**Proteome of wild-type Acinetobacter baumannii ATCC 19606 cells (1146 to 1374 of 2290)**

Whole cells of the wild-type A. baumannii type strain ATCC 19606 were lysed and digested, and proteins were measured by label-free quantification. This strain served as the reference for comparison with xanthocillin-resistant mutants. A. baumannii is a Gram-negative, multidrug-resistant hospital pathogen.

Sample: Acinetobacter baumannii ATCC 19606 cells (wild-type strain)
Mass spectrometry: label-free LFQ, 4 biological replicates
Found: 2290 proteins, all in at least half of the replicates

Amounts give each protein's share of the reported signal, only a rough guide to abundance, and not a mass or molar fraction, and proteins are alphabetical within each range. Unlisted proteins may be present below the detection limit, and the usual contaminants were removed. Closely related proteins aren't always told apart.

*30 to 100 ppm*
bigR (Biofilm growth-associated repressor) [D0C7U0]
bioA (Adenosylmethionine-8-amino-7-oxononanoate aminotransferase) [D0C9J5]
bioF (8-amino-7-oxononanoate synthase) [D0C9J6]
calB (Aldehyde dehydrogenase) [D0CE51]
catA (Catechol 1,2-dioxygenase) [D0C6V4]
catM (HTH-type transcriptional regulator CatM) [D0C6V7]
coaE (Dephospho-CoA kinase) [D0CAX9]
cspE (Cold shock-like protein CspE) [D0CFU0]
csrA (Translational regulator CsrA) [D0CE95]
csuE (Protein CsuE) [D0C5T4]
csy4 (CRISPR-derived RNA endonuclease Csy4) [D0C9W5]
dnaQ (Ribonuclease H) [D0CDY1]
dsdA (Probable D-serine dehydratase) [D0CA46]
dtd (D-aminoacyl-tRNA deacylase) [D0CFF9]
dusA (tRNA-dihydrouridine(20/20a) synthase) [D0CAB0]
dusC (tRNA-dihydrouridine(16) synthase) [D0C9I0]
est (Esterase) [D0CFJ7]
folK (2-amino-4-hydroxy-6-hydroxymethyldihydropteridine diphosphokinase) [D0CA90]
fruA (PTS system fructose-specific EIIBBC component) [D0C6K0]
gmk (Guanylate kinase) [D0CCQ6]
gph (Phosphoglycolate phosphatase) [D0CB26]
hflX (GTPase HflX) [D0CG28]
HMPREF0010_00049 (Uncharacterized protein) [D0C5L9]
HMPREF0010_00059 (Hydrolase) [D0C5M9]
HMPREF0010_00073 (Type II secretion system protein L) [D0C5P3]
HMPREF0010_00124 (Mce/MlaD domain-containing protein) [D0C5U4]
HMPREF0010_00125 (ABC_trans_aux domain-containing protein) [D0C5U5]
HMPREF0010_00142 (Aspartate racemase) [D0C5W2]
HMPREF0010_00165 (Peptidase, T1 family) [D0C5Y5]
HMPREF0010_00211 (Lipoprotein) [D0C631]
HMPREF0010_00217 (Uncharacterized protein) [D0C637]
HMPREF0010_00235 (Class I glutamine amidotransferase) [D0C655]
HMPREF0010_00301 (Hydrolase_4 domain-containing protein) [D0C6C1]
HMPREF0010_00307 (Uncharacterized protein) [D0C6C7]
HMPREF0010_00324 (Putative molybdenum cofactor biosynthesis protein C) [D0C6E4]
HMPREF0010_00378 (Transcriptional regulator, MarR family) [D0C6J8]
HMPREF0010_00390 (Uncharacterized protein) [D0C6L0]
HMPREF0010_00413 (Putative Ktr system potassium uptake protein A) [D0C6N3]
HMPREF0010_00459 (Phosphotransferase enzyme family) [D0C6S9]
HMPREF0010_00461 (Oxidoreductase, short chain dehydrogenase/reductase family protein) [D0C6T1]
HMPREF0010_00490 (Putative dihydroxy-acid dehydratase) [D0C6W0]
HMPREF0010_00508 (D-bifunctional domain protein) [D0C6X8]
HMPREF0010_00516 (POTRA domain protein, ShlB-type) [D0C6Y6]
HMPREF0010_00558 (Uncharacterized protein) [D0C728]
HMPREF0010_00603 (Phage capsid protein) [D0C773]
HMPREF0010_00638 (Lipoprotein) [D0C7A8]
HMPREF0010_00648 (Transcriptional regulator, LysR family) [D0C7B8]
HMPREF0010_00652 (TonB-dependent siderophore receptor) [D0C7C2]
HMPREF0010_00676 (Dihydrolipoamide acetyltransferase component of pyruvate dehydrogenase complex) [D0C7E6]
HMPREF0010_00757 (Dyp-type peroxidase family protein) [D0C7M7]
HMPREF0010_00792 (6-carboxy-5,6,7,8-tetrahydropterin synthase) [D0C7R2]
HMPREF0010_00824 (ABC transporter, ATP-binding protein) [D0C7U4]
HMPREF0010_00834 (Uncharacterized protein) [D0C7V4]
HMPREF0010_00843 (FxsA cytoplasmic membrane protein) [D0C7W3]
HMPREF0010_00918 (AB hydrolase-1 domain-containing protein) [D0C838]
HMPREF0010_00975 (ABC transporter, substrate-binding protein, family 3) [D0C895]
HMPREF0010_00991 (Oxidoreductase, short chain dehydrogenase/reductase family protein) [D0C8B1]
HMPREF0010_01031 (IclR helix-turn-helix domain protein) [D0C8F1]
HMPREF0010_01074 (Bacterial transferase hexapeptide repeat protein) [D0C8J4]
HMPREF0010_01103 (Acetyltransferase, GNAT family) [D0C8M3]
HMPREF0010_01111 (Type IV / VI secretion system protein, DotU family) [D0C8N1]
HMPREF0010_01117 (Type VI secretion-associated protein, BMA_A0400 family) [D0C8N7]
HMPREF0010_01153 (Transporter, branched chain amino acid:cation symporter (LIVCS) family protein) [D0C8S3]
HMPREF0010_01161 (3-hydroxyacyl-CoA dehydrogenase, NAD binding domain protein) [D0C8T1]
HMPREF0010_01177 (Peptidase_M15_3 domain-containing protein) [D0C8U7]
HMPREF0010_01192 (Chorismate binding enzyme) [D0C979]
HMPREF0010_01210 (Copper-resistance protein, CopA family) [D0C997]
HMPREF0010_01250 (ATPase/histidine kinase/DNA gyrase B/HSP90 domain protein) [D0C9D7]
HMPREF0010_01297 (Biotin--[acetyl-CoA-carboxylase] ligase) [D0C9I4]
HMPREF0010_01305 (Putative alpha,alpha-trehalose-phosphate synthase (UDP-forming)) [D0C9J2]
HMPREF0010_01350 (Succinate-semialdehyde dehydrogenase) [D0C9N7]
HMPREF0010_01381 (Phosphoglucomutase/phosphomannomutase, alpha/beta/alpha domain II) [D0C9R8]
HMPREF0010_01431 (Uncharacterized protein) [D0C9W8]
HMPREF0010_01439 (Uncharacterized protein) [D0C9X6]
HMPREF0010_01476 (Enoyl-CoA hydratase/isomerase family protein) [D0CA13]
HMPREF0010_01521 (Arylesterase) [D0C8W3]
HMPREF0010_01566 (Aromatic ring-opening dioxygenase, catalytic subunit LigB) [D0C908]
HMPREF0010_01590 (DNA-binding helix-turn-helix protein) [D0C932]
HMPREF0010_01607 (Uncharacterized protein) [D0C949]
HMPREF0010_01653 (Uncharacterized protein) [D0CA73]
HMPREF0010_01679 (ATPase/histidine kinase/DNA gyrase B/HSP90 domain protein) [D0CA99]
HMPREF0010_01681 (Phosphogluconate dehydrogenase (Decarboxylating), NAD binding domain protein) [D0CAA1]
HMPREF0010_01712 (Efflux transporter, RND family, MFP subunit) [D0CAD2]
HMPREF0010_01714 (Efflux transporter, outer membrane factor lipoprotein, NodT family) [D0CAD4]
HMPREF0010_01742 (Transporter, gluconate:H+ symporter family) [D0CAG2]
HMPREF0010_01754 (PKHD-type hydroxylase HMPREF0010_01754) [D0CAH4]
HMPREF0010_01784 (Transport energizing protein, ExbD/TolR family) [D0CAK4]
HMPREF0010_01786 (TonB family domain protein) [D0CAK6]
HMPREF0010_01788 (Transcriptional regulator, TetR family) [D0CAK8]
HMPREF0010_01828 (HAD hydrolase, family IB) [D0CAP8]
HMPREF0010_01837 (HAD hydrolase, family IA, variant 1) [D0CAQ7]
HMPREF0010_01886 (DUF8198 domain-containing protein) [D0CAV6]
HMPREF0010_01915 (UPF0301 protein HMPREF0010_01915) [D0CAY5]
HMPREF0010_01916 (Putative pre-16S rRNA nuclease) [D0CAY6]
HMPREF0010_01920 (IclR helix-turn-helix domain protein) [D0CAZ0]
HMPREF0010_01942 (Hydrolase, alpha/beta domain protein) [D0CB12]
HMPREF0010_01977 (Nudix-type nucleoside diphosphatase, YffH/AdpP family) [D0CB47]
HMPREF0010_01994 (Peptidase, S41 family) [D0CB64]
HMPREF0010_01996 (Permease, YjgP/YjgQ family) [D0CB66]
HMPREF0010_01997 (Permease, YjgP/YjgQ family) [D0CB67]
HMPREF0010_02008 (Uncharacterized protein) [D0CB78]
HMPREF0010_02029 (Endoribonuclease L-PSP) [D0CB99]
HMPREF0010_02031 (UPF0313 protein HMPREF0010_02031) [D0CBA1]
HMPREF0010_02042 (Metalloprotease) [D0CBB2]
HMPREF0010_02087 (Oxidoreductase, short chain dehydrogenase/reductase family protein) [D0CBF7]
HMPREF0010_02095 (Elongation factor P--(R)-beta-lysine ligase) [D0CBG5]
HMPREF0010_02127 (Lipid A biosynthesis (KDO)2-(Lauroyl)-lipid IVA acyltransferase) [D0CBJ7]
HMPREF0010_02135 (Gammaproteobacterial enzyme transmembrane domain protein) [D0CBK5]
HMPREF0010_02136 (DUF3106 domain-containing protein) [D0CBK6]
HMPREF0010_02139 (RNA methyltransferase, TrmH family) [D0CBK9]
HMPREF0010_02141 (NF038105 family protein) [D0CBL1]
HMPREF0010_02151 (Putative dGTPase) [D0CBM1]
HMPREF0010_02158 (Cytidyltransferase-related domain protein) [D0CBM8]
HMPREF0010_02172 (Sulfate ABC transporter, sulfate-binding protein) [D0CBP2]
HMPREF0010_02179 (Thioesterase family protein) [D0CBP9]
HMPREF0010_02197 (Diguanylate cyclase (GGDEF) domain protein) [D0CBR7]
HMPREF0010_02208 (Uncharacterized protein) [D0CBS8]
HMPREF0010_02275 (Uncharacterized protein) [D0CBZ5]
HMPREF0010_02317 (DUF4105 domain-containing protein) [D0CC37]
HMPREF0010_02337 (Dinuclear metal center protein, YbgI family) [D0CC57]
HMPREF0010_02383 (HTH cro/C1-type domain-containing protein) [D0CCA3]
HMPREF0010_02412 (Phage protein) [D0CCD2]
HMPREF0010_02443 (S-(Hydroxymethyl)glutathione synthase) [D0CCG3]
HMPREF0010_02447 (Signal peptide-containing protein) [D0CCG7]
HMPREF0010_02449 (Oxidoreductase, aldo/keto reductase family protein) [D0CCG9]
HMPREF0010_02465 (Uncharacterized protein) [D0CCI5]
HMPREF0010_02484 (ATPase/histidine kinase/DNA gyrase B/HSP90 domain protein) [D0CCK4]
HMPREF0010_02569 (Uncharacterized protein) [D0CCT9]
HMPREF0010_02583 (Uncharacterized protein) [D0CCV3]
HMPREF0010_02609 (Putative magnesium and cobalt transport protein CorA) [D0CCX9]
HMPREF0010_02617 (Putative acyl-CoA thioesterase II) [D0CCY7]
HMPREF0010_02654 (Monooxygenase, flavin-binding family) [D0CD24]
HMPREF0010_02669 (FAH family protein) [D0CD39]
HMPREF0010_02691 (Uncharacterized protein) [D0CD61]
HMPREF0010_02720 (Polysaccharide deacetylase) [D0CD90]
HMPREF0010_02730 (TonB-dependent receptor) [D0CDA0]
HMPREF0010_02732 (Uncharacterized protein) [D0CDA2]
HMPREF0010_02739 (Uncharacterized protein) [D0CDA9]
HMPREF0010_02779 (Glyoxalase family protein) [D0CDE9]
HMPREF0010_02790 (AIG2-like family protein) [D0CDG0]
HMPREF0010_02806 (Efflux transporter, RND family, MFP subunit) [D0CDH6]
HMPREF0010_02818 (ErfK/YbiS/YcfS/YnhG) [D0CDI8]
HMPREF0010_02832 (Uncharacterized protein) [D0CDK2]
HMPREF0010_02858 (Polyprenyl synthetase) [D0CDM8]
HMPREF0010_02918 (Uncharacterized protein) [D0CDT8]
HMPREF0010_02927 (HTH cro/C1-type domain-containing protein) [D0CDU7]
HMPREF0010_02945 (YecA family protein) [D0CDW5]
HMPREF0010_02990 (HMA domain-containing protein) [D0CE10]
HMPREF0010_03039 (FCD domain protein) [D0CE59]
HMPREF0010_03045 (AMP-binding enzyme) [D0CE65]
HMPREF0010_03052 (Rieske [2Fe-2S] domain protein) [D0CE72]
HMPREF0010_03088 (Peptidase S24-like protein) [D0CEA8]
HMPREF0010_03150 (Peptidase, M23 family) [D0CEH0]
HMPREF0010_03160 (Glutathione S-transferase, N-terminal domain protein) [D0CEI0]
HMPREF0010_03182 (Uncharacterized protein) [D0CEK2]
HMPREF0010_03192 (ABC transporter, substrate-binding protein) [D0CEL2]
HMPREF0010_03202 (OsmC-like protein) [D0CEM2]
HMPREF0010_03228 (Enoyl-CoA hydratase/isomerase family protein) [D0CEP8]
HMPREF0010_03265 (FCD domain protein) [D0CET5]
HMPREF0010_03314 (Resolvase, N-terminal domain protein) [D0CEY4]
HMPREF0010_03316 (Uncharacterized protein) [D0CEY6]
HMPREF0010_03380 (Uncharacterized protein) [D0CF89]
HMPREF0010_03420 (IclR helix-turn-helix domain protein) [D0CFC9]
HMPREF0010_03460 (Oxidoreductase, short chain dehydrogenase/reductase family protein) [D0CFG9]
HMPREF0010_03462 (Putative aminotransferase) [D0CFH1]
HMPREF0010_03465 (Uncharacterized protein) [D0CFH4]
HMPREF0010_03519 (Transcriptional regulator, ArsR family) [D0CF53]
HMPREF0010_03536 (Transporter, betaine/carnitine/choline family) [D0CF70]
HMPREF0010_03551 (Uncharacterized protein) [D0CFM1]
HMPREF0010_03563 (Uncharacterized protein) [D0CFN3]
HMPREF0010_03591 (Uncharacterized protein) [D0CFR1]
HMPREF0010_03691 (Cytochrome b562) [D0CG11]
HMPREF0010_03733 (Initiator RepB protein) [D0CG53]
HMPREF0010_03744 (DNA-binding helix-turn-helix protein) [D0CG64]
HMPREF0010_03746 (Uncharacterized protein) [D0CG66]
HMPREF0010_03756 (Peroxiredoxin, Ohr subfamily) [D0CG76]
HMPREF0010_03758 (Uncharacterized protein) [D0CG78]
hutC (Histidine utilization repressor) [D0CFD8]
iscA (Iron-binding protein IscA) [D0C7L9]
kup (Probable potassium transport system protein kup) [D0CCI1]
leuC (3-isopropylmalate dehydratase large subunit) [D0CAP3]
lipB (Octanoyltransferase) [D0CDR8]
lldP (L-lactate permease) [D0CEU0]
lpxB (Lipid-A-disaccharide synthase) [D0C7H8]
lpxL (Lipid A biosynthesis lauroyltransferase) [D0CAM7]
metX (Homoserine O-succinyltransferase) [D0CAH6]
miaA (tRNA dimethylallyltransferase) [D0C647]
miaE (tRNA-(MS[2]IO[6]A)-hydroxylase) [D0CBQ8]
mltG (Endolytic murein transglycosylase) [D0CBP4]
mraW (Ribosomal RNA small subunit methyltransferase H) [D0CCM5]
mreC (Cell shape-determining protein MreC) [D0CDK9]
mtnN (MTA/SAH nucleosidase) [D0C9H1]
murI (Glutamate racemase) [D0CAT1]
nadK (NAD kinase) [D0C5L8]
panD (Aspartate 1-decarboxylase) [D0C9L5]
pgaB (Poly-beta-1,6-N-acetyl-D-glucosamine N-deacetylase PgaB) [D0C600]
pirA (Probable TonB-dependent siderophore receptor PirA) [D0C8V9]
pncB (Nicotinate phosphoribosyltransferase, (NAPRTase) family) [D0C722]
pntB (NAD(P) transhydrogenase subunit beta) [D0CAA5]
pqqB (Coenzyme PQQ synthesis protein B) [D0C785]
ptp (Low molecular weight protein-tyrosine-phosphatase Ptp) [D0CEV9]
radA (DNA repair protein RadA) [D0CBG7]
recG (ATP-dependent DNA helicase RecG) [D0CCY3]
recJ (Single-stranded-DNA-specific exonuclease RecJ) [D0CF49]
recN (DNA repair protein RecN) [D0CAY4]
ribD (Riboflavin biosynthesis protein RibD) [D0CB74]
rimM (Ribosome maturation factor RimM) [D0CCR6]
rluC (Pseudouridine synthase) [D0CAQ8]
rluD (Pseudouridine synthase) [D0C9M5]
rnc (Ribonuclease 3) [D0CBQ3]
rnt (Ribonuclease T) [D0CDY9]
rpoN (RNA polymerase sigma-54 factor) [D0C972]
rsgA (Small ribosomal subunit biogenesis GTPase RsgA) [D0CAD8]
rsmI (Ribosomal RNA small subunit methyltransferase I) [D0CDX5]
rtcB (Protein RtcB) [D0CDF4]
ruvA (Holliday junction ATP-dependent DNA helicase RuvA) [D0CBM0]
smpB (SsrA-binding protein) [D0C9M8]
thrB (Homoserine kinase) [D0CCJ1]
tmk (Thymidylate kinase) [D0CBP5]
tolR (Tol-Pal system protein TolR) [D0CBL5]
trmL (tRNA (cytidine(34)-2-O)-methyltransferase) [D0CDR2]
truB (tRNA pseudouridine synthase B) [D0CCS1]
tsaC (Threonylcarbamoyl-AMP synthase) [D0CEJ6]
uppS (Ditrans,polycis-undecaprenyl-diphosphate synthase ((2E,6E)-farnesyl-diphosphate specific)) [D0C6G9]
ureG (Urease accessory protein UreG) [D0C8Z6]
vdh (Vanillin dehydrogenase) [D0CE66]
waaA (3-deoxy-D-manno-octulosonic acid transferase) [D0CF55]
ybgC (Tol-pal system-associated acyl-CoA thioesterase) [D0CBL7]
ydiU (Protein adenylyltransferase SelO) [D0CDB2]